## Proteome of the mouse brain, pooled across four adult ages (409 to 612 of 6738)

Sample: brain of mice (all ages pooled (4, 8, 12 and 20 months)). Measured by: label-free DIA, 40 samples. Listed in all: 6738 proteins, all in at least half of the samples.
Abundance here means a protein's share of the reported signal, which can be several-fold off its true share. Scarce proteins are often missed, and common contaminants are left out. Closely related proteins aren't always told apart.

| gene name | accession | protein | abundance (%) |
| --- | --- | --- | --- |
| Ndufa1 | O35683 | NADH dehydrogenase [ubiquinone] 1 alpha subcomplex subunit 1 | 0.037 |
| Bin1 | O08539 | Myc box-dependent-interacting protein 1 | 0.037 |
| Prdx3 | P20108 | Thioredoxin-dependent peroxide reductase, mitochondrial | 0.036 |
| Ndufa7 | Q9Z1P6 | NADH dehydrogenase [ubiquinone] 1 alpha subcomplex subunit 7 | 0.036 |
| Gad2 | P48320 | Glutamate decarboxylase 2 | 0.036 |
| Atp5mj | P56379 | ATP synthase F(0) complex subunit j, mitochondrial | 0.036 |
| Ppp3r1 | Q63810 | Calcineurin subunit B type 1 | 0.036 |
| Palm | Q9Z0P4 | Paralemmin-1 | 0.036 |
| Atp6v1h | Q8BVE3 | V-type proton ATPase subunit H | 0.036 |
| Rab2a | P53994 | Ras-related protein Rab-2A | 0.036 |
| Rhob | P62746 | Rho-related GTP-binding protein RhoB | 0.036 |
| Vim | P20152 | Vimentin | 0.036 |
| Nfasc | Q810U3 | Neurofascin | 0.035 |
| Hapln1 | Q9QUP5 | Hyaluronan and proteoglycan link protein 1 | 0.035 |
| Prps2 | Q9CS42 | Ribose-phosphate pyrophosphokinase 2 | 0.035 |
| Ndufb9 | Q9CQJ8 | NADH dehydrogenase [ubiquinone] 1 beta subcomplex subunit 9 | 0.035 |
| Hspa12a | Q8K0U4 | Heat shock 70 kDa protein 12A | 0.035 |
| Pafah1b2 | Q61206 | Platelet-activating factor acetylhydrolase IB subunit alpha2 | 0.035 |
| Pgrmc1 | O55022 | Membrane-associated progesterone receptor component 1 | 0.035 |
| Hnrnph1 | O35737 | Heterogeneous nuclear ribonucleoprotein H | 0.035 |
| Ndufs7 | Q9DC70 | NADH dehydrogenase [ubiquinone] iron-sulfur protein 7, mitochondrial | 0.035 |
| Tmsb4x | P20065 | Thymosin beta-4 | 0.035 |
| Ndufa9 | Q9DC69 | NADH dehydrogenase [ubiquinone] 1 alpha subcomplex subunit 9, mitochondrial | 0.035 |
| Ndufb3 | Q9CQZ6 | NADH dehydrogenase [ubiquinone] 1 beta subcomplex subunit 3 | 0.034 |
| Rps9 | Q6ZWN5 | Small ribosomal subunit protein uS4 | 0.034 |
| Ndufa5 | Q9CPP6 | NADH dehydrogenase [ubiquinone] 1 alpha subcomplex subunit 5 | 0.034 |
| Cbr1 | P48758 | Carbonyl reductase [NADPH] 1 | 0.034 |
| Srsf3 | P84104 | Serine/arginine-rich splicing factor 3 | 0.034 |
| Septin3 | Q9Z1S5 | Neuronal-specific septin-3 | 0.034 |
| Cyrib | Q921M7 | CYFIP-related Rac1 interactor B | 0.034 |
| Phb1 | P67778 | Prohibitin 1 | 0.034 |
| Sh3bgrl3 | Q91VW3 | SH3 domain-binding glutamic acid-rich-like protein 3 | 0.034 |
| Necap1 | Q9CR95 | Adaptin ear-binding coat-associated protein 1 | 0.033 |
| Napa | Q9DB05 | Alpha-soluble NSF attachment protein | 0.033 |
| Apoe | P08226 | Apolipoprotein E | 0.033 |
| Nipsnap2 | O55126 | Protein NipSnap homolog 2 | 0.033 |
| Psma1 | Q9R1P4 | Proteasome subunit alpha type-1 | 0.033 |
| Ndufv2 | Q9D6J6 | NADH dehydrogenase [ubiquinone] flavoprotein 2, mitochondrial | 0.033 |
| Vps35 | Q9EQH3 | Vacuolar protein sorting-associated protein 35 | 0.033 |
| Phf24 | Q80TL4 | PHD finger protein 24 | 0.033 |
| Ncan | P55066 | Neurocan core protein | 0.033 |
| Scrn1 | Q9CZC8 | Secernin-1 | 0.033 |
| Phgdh | Q61753 | D-3-phosphoglycerate dehydrogenase | 0.033 |
| Eef1g | Q9D8N0 | Elongation factor 1-gamma | 0.032 |
| Rab7a | P51150 | Ras-related protein Rab-7a | 0.032 |
| Aldh2 | P47738 | Aldehyde dehydrogenase, mitochondrial | 0.032 |
| Gpd2 | Q64521 | Glycerol-3-phosphate dehydrogenase, mitochondrial | 0.032 |
| Hras | Q61411 | GTPase HRas | 0.032 |
| Bcas1 | Q80YN3 | Breast carcinoma-amplified sequence 1 homolog | 0.032 |
| Cmpk1 | Q9DBP5 | UMP-CMP kinase | 0.032 |
| Arpc2 | Q9CVB6 | Actin-related protein 2/3 complex subunit 2 | 0.032 |
| Eef1b | O70251 | Elongation factor 1-beta | 0.032 |
| Hmgb1 | P63158 | High mobility group protein B1 | 0.032 |
| Scamp5 | Q9JKD3 | Secretory carrier-associated membrane protein 5 | 0.032 |
| Cct8 | P42932 | T-complex protein 1 subunit theta | 0.032 |
| Apoo | Q9DCZ4 | MICOS complex subunit Mic26 | 0.032 |
| Pitpna | P53810 | Phosphatidylinositol transfer protein alpha isoform | 0.032 |
| Capzb | P47757 | F-actin-capping protein subunit beta | 0.032 |
| Tspan2 | Q922J6 | Tetraspanin-2 | 0.031 |
| Actr1b | Q8R5C5 | Beta-centractin | 0.031 |
| Ndufb2 | Q9CPU2 | NADH dehydrogenase [ubiquinone] 1 beta subcomplex subunit 2, mitochondrial | 0.031 |
| Rpl22 | P67984 | Large ribosomal subunit protein eL22 | 0.031 |
| Crym | O54983 | Ketimine reductase mu-crystallin | 0.031 |
| Abcb8 | Q9CXJ4 | Mitochondrial potassium channel ATP-binding subunit | 0.031 |
| Synj1 | Q8CHC4 | Synaptojanin-1 | 0.031 |
| Dync1h1 | Q9JHU4 | Cytoplasmic dynein 1 heavy chain 1 | 0.031 |
| Psat1 | Q99K85 | Phosphoserine aminotransferase | 0.031 |
| Cnrip1 | Q5M8N0 | CB1 cannabinoid receptor-interacting protein 1 | 0.031 |
| Hpcal4 | Q8BGZ1 | Hippocalcin-like protein 4 | 0.031 |
| Impa1 | O55023 | Inositol monophosphatase 1 | 0.031 |
| Camkv | Q3UHL1 | CaM kinase-like vesicle-associated protein | 0.031 |
| Nebl | Q9DC07 | LIM zinc-binding domain-containing Nebulette | 0.03 |
| Tubb2b | Q9CWF2 | Tubulin beta-2B chain | 0.03 |
| Pcbp1 | P60335 | Poly(rC)-binding protein 1 | 0.03 |
| Sfpq | Q8VIJ6 | Splicing factor, proline- and glutamine-rich | 0.03 |
| Tceal5 | Q8CCT4 | Transcription elongation factor A protein-like 5 | 0.03 |
| Gls | D3Z7P3 | Glutaminase kidney isoform, mitochondrial | 0.03 |
| Timm9 | Q9WV98 | Mitochondrial import inner membrane translocase subunit Tim9 | 0.03 |
| Stmn2 | P55821 | Stathmin-2 | 0.03 |
| Fbxo2 | Q80UW2 | F-box only protein 2 | 0.03 |
| Atp6v1c1 | Q9Z1G3 | V-type proton ATPase subunit C 1 | 0.03 |
| Actr3 | Q99JY9 | Actin-related protein 3 | 0.03 |
| Jup | Q02257 | Junction plakoglobin | 0.03 |
| Capza2 | P47754 | F-actin-capping protein subunit alpha-2 | 0.03 |
| Pfkl | P12382 | ATP-dependent 6-phosphofructokinase, liver type | 0.03 |
| Napg | Q9CWZ7 | Gamma-soluble NSF attachment protein | 0.03 |
| Rpl18 | P35980 | Large ribosomal subunit protein eL18 | 0.03 |
| Rps3 | P62908 | Small ribosomal subunit protein uS3 | 0.03 |
| Atp6v1f | Q9D1K2 | V-type proton ATPase subunit F | 0.03 |
| Etfb | Q9DCW4 | Electron transfer flavoprotein subunit beta | 0.03 |
| Gpr37l1 | Q99JG2 | G-protein coupled receptor 37-like 1 | 0.029 |
| Rps7 | P62082 | Small ribosomal subunit protein eS7 | 0.029 |
| Gpx4 | O70325 | Phospholipid hydroperoxide glutathione peroxidase GPX4 | 0.029 |
| Vcan | Q62059 | Versican core protein | 0.029 |
| Pfkp | Q9WUA3 | ATP-dependent 6-phosphofructokinase, platelet type | 0.029 |
| Lasp1 | Q61792 | LIM and SH3 domain protein 1 | 0.029 |
| Mpc2 | Q9D023 | Mitochondrial pyruvate carrier 2 | 0.029 |
| Ndufb6 | Q3UIU2 | NADH dehydrogenase [ubiquinone] 1 beta subcomplex subunit 6 | 0.029 |
| Ddah1 | Q9CWS0 | N(G),N(G)-dimethylarginine dimethylaminohydrolase 1 | 0.029 |
| Pafah1b1 | P63005 | Platelet-activating factor acetylhydrolase IB subunit beta | 0.029 |
| Pdxp | P60487 | Chronophin | 0.029 |
| Stx1a | O35526 | Syntaxin-1A | 0.029 |
| Gng4 | P50153 | Guanine nucleotide-binding protein G(I)/G(S)/G(O) subunit gamma-4 | 0.029 |
| Myl6 | Q60605 | Myosin light polypeptide 6 | 0.029 |
| Msn | P26041 | Moesin | 0.029 |
| Negr1 | Q80Z24 | Neuronal growth regulator 1 | 0.029 |
| Rap2a | Q80ZJ1 | Ras-related protein Rap-2a | 0.029 |
| Naxe | Q8K4Z3 | NAD(P)H-hydrate epimerase | 0.029 |
| Slc8a2 | Q8K596 | Sodium/calcium exchanger 2 | 0.028 |
| Rpl13 | P47963 | Large ribosomal subunit protein eL13 | 0.028 |
| Septin6 | Q9R1T4 | Septin-6 | 0.028 |
| Hapln2 | Q9ESM3 | Hyaluronan and proteoglycan link protein 2 | 0.028 |
| Efhd2 | Q9D8Y0 | EF-hand domain-containing protein D2 | 0.028 |
| Sfxn5 | Q925N0 | Sideroflexin-5 | 0.028 |
| Pak1 | O88643 | Serine/threonine-protein kinase PAK 1 | 0.028 |
| Ndrg1 | Q62433 | Protein NDRG1 | 0.028 |
| Rps13 | P62301 | Small ribosomal subunit protein uS15 | 0.028 |
| Anp32a | O35381 | Acidic leucine-rich nuclear phosphoprotein 32 family member A | 0.028 |
| Esd | Q9R0P3 | S-formylglutathione hydrolase | 0.028 |
| Cryab | P23927 | Alpha-crystallin B chain | 0.028 |
| Gpd1 | P13707 | Glycerol-3-phosphate dehydrogenase [NAD(+)], cytoplasmic | 0.028 |
| Rap1gds1 | E9Q912 | Rap1 GTPase-GDP dissociation stimulator 1 | 0.028 |
| Ndufb4 | Q9CQC7 | NADH dehydrogenase [ubiquinone] 1 beta subcomplex subunit 4 | 0.028 |
| Idh2 | P54071 | Isocitrate dehydrogenase [NADP], mitochondrial | 0.028 |
| Rps15a | P62245 | Small ribosomal subunit protein uS8 | 0.028 |
| Acp1 | Q9D358 | Low molecular weight phosphotyrosine protein phosphatase | 0.028 |
| Nudt3 | Q9JI46 | Diphosphoinositol polyphosphate phosphohydrolase 1 | 0.028 |
| Dpysl5 | Q9EQF6 | Dihydropyrimidinase-related protein 5 | 0.028 |
| Bdh1 | Q80XN0 | D-beta-hydroxybutyrate dehydrogenase, mitochondrial | 0.028 |
| Dctn2 | Q99KJ8 | Dynactin subunit 2 | 0.028 |
| Vat1 | Q62465 | Synaptic vesicle membrane protein VAT-1 homolog | 0.028 |
| Slc4a10 | Q5DTL9 | Sodium-driven chloride bicarbonate exchanger | 0.027 |
| Ctsb | P10605 | Cathepsin B | 0.027 |
| Mtch2 | Q791V5 | Mitochondrial carrier homolog 2 | 0.027 |
| Rps18 | P62270 | Small ribosomal subunit protein uS13 | 0.027 |
| Cyfip2 | Q5SQX6 | Cytoplasmic FMR1-interacting protein 2 | 0.027 |
| Taldo1 | Q93092 | Transaldolase | 0.027 |
| Rps25 | P62852 | Small ribosomal subunit protein eS25 | 0.027 |
| Akr1e2 | Q9DCT1 | 1,5-anhydro-D-fructose reductase | 0.027 |
| Arl8a | Q8VEH3 | ADP-ribosylation factor-like protein 8A | 0.027 |
| Rplp2 | P99027 | Large ribosomal subunit protein P2 | 0.027 |
| Hnrnpab | Q99020 | Heterogeneous nuclear ribonucleoprotein A/B | 0.026 |
| Cadps | Q80TJ1 | Calcium-dependent secretion activator 1 | 0.026 |
| Aak1 | Q3UHJ0 | AP2-associated protein kinase 1 | 0.026 |
| Arpc5l | Q9D898 | Actin-related protein 2/3 complex subunit 5-like protein | 0.026 |
| Prxl2a | Q9CYH2 | Peroxiredoxin-like 2A | 0.026 |
| Tomm70 | Q9CZW5 | Mitochondrial import receptor subunit TOM70 | 0.026 |
| Cd9 | P40240 | CD9 antigen | 0.026 |
| Ndufa2 | Q9CQ75 | NADH dehydrogenase [ubiquinone] 1 alpha subcomplex subunit 2 | 0.026 |
| Ube2d3 | P61079 | Ubiquitin-conjugating enzyme E2 D3 | 0.026 |
| Agpat3 | Q9D517 | 1-acyl-sn-glycerol-3-phosphate acyltransferase gamma | 0.026 |
| Npm1 | Q61937 | Nucleophosmin | 0.026 |
| Ndufs4 | Q9CXZ1 | NADH dehydrogenase [ubiquinone] iron-sulfur protein 4, mitochondrial | 0.026 |
| Add2 | Q9QYB8 | Beta-adducin | 0.026 |
| Ctbp1 | O88712 | C-terminal-binding protein 1 | 0.026 |
| Acadl | P51174 | Long-chain specific acyl-CoA dehydrogenase, mitochondrial | 0.026 |
| Sptbn2 | Q68FG2 | Spectrin beta chain | 0.026 |
| Etfa | Q99LC5 | Electron transfer flavoprotein subunit alpha, mitochondrial | 0.026 |
| Ddx5 | Q61656 | Probable ATP-dependent RNA helicase DDX5 | 0.026 |
| Ndufb1 | P0DN34 | NADH dehydrogenase [ubiquinone] 1 beta subcomplex subunit 1 | 0.026 |
| Pea15 | Q62048 | Astrocytic phosphoprotein PEA-15 | 0.026 |
| Rps4x | P62702 | Small ribosomal subunit protein eS4 | 0.026 |
| Gls2 | Q571F8 | Glutaminase liver isoform, mitochondrial | 0.026 |
| Epb41l1 | Q9Z2H5 | Band 4.1-like protein 1 | 0.025 |
| Alb | P07724 | Albumin | 0.025 |
| Ogdhl | B2RXT3 | Oxoglutarate dehydrogenase (succinyl-transferring) | 0.025 |
| St13 | Q99L47 | Hsc70-interacting protein | 0.025 |
| Cttn | Q60598 | Src substrate cortactin | 0.025 |
| Dpp6 | Q9Z218 | A-type potassium channel modulatory protein DPP6 | 0.025 |
| Rpsa | P14206 | Small ribosomal subunit protein uS2 | 0.025 |
| Kras | P32883 | GTPase KRas | 0.025 |
| Prkar2b | P31324 | cAMP-dependent protein kinase type II-beta regulatory subunit | 0.025 |
| Dnm1l | Q8K1M6 | Dynamin-1-like protein | 0.025 |
| Cspg5 | Q71M36 | Chondroitin sulfate proteoglycan 5 | 0.025 |
| Ppp2r2a | Q6P1F6 | Serine/threonine-protein phosphatase 2A 55 kDa regulatory subunit B alpha isoform | 0.025 |
| Lin7a | Q8JZS0 | Protein lin-7 homolog A | 0.025 |
| Aldh1l1 | Q8R0Y6 | Cytosolic 10-formyltetrahydrofolate dehydrogenase | 0.025 |
| Prkcb | P68404 | Protein kinase C beta type | 0.025 |
| Lgmn | O89017 | Legumain | 0.025 |
| Hnrnpl | Q8R081 | Heterogeneous nuclear ribonucleoprotein L | 0.025 |
| Prnp | P04925 | Major prion protein | 0.025 |
| Nme2 | Q01768 | Nucleoside diphosphate kinase B | 0.025 |
| Ndufa6 | Q9CQZ5 | NADH dehydrogenase [ubiquinone] 1 alpha subcomplex subunit 6 | 0.025 |
| Gsta4 | P24472 | Glutathione S-transferase A4 | 0.025 |
| Rps26 | P62855 | Small ribosomal subunit protein eS26 | 0.025 |
| Cct2 | P80314 | T-complex protein 1 subunit beta | 0.025 |
| Cpne6 | Q9Z140 | Copine-6 | 0.025 |
| Dpysl3 | Q62188 | Dihydropyrimidinase-related protein 3 | 0.024 |
| Rab6b | P61294 | Ras-related protein Rab-6B | 0.024 |
| Echs1 | Q8BH95 | Enoyl-CoA hydratase, mitochondrial | 0.024 |
| H2bc26/H2bu2 | Q8CGP0 | Histone H2B type 3-B | 0.024 |
| Dmtn | Q9WV69 | Dematin | 0.024 |
| Pcmt1 | P23506 | Protein-L-isoaspartate(D-aspartate) O-methyltransferase | 0.024 |
| Hnrnpc | Q9Z204 | Heterogeneous nuclear ribonucleoproteins C1/C2 | 0.024 |
| Cct3 | P80318 | T-complex protein 1 subunit gamma | 0.024 |
| C1qbp | O35658 | Complement component 1 Q subcomponent-binding protein, mitochondrial | 0.024 |
| Hadhb | Q99JY0 | Trifunctional enzyme subunit beta, mitochondrial | 0.024 |
| Pc | Q05920 | Pyruvate carboxylase, mitochondrial | 0.024 |
| Ptms | Q9D0J8 | Parathymosin | 0.024 |
| Eprs1 | Q8CGC7 | Bifunctional glutamate/proline--tRNA ligase | 0.024 |
| Bsg | P18572 | Basigin | 0.024 |
| Ppp1r13b | Q62415 | Apoptosis-stimulating of p53 protein 1 | 0.024 |
| Myo5a | Q99104 | Unconventional myosin-Va | 0.024 |
| Akr1b1 | P45376 | Aldo-keto reductase family 1 member B1 | 0.023 |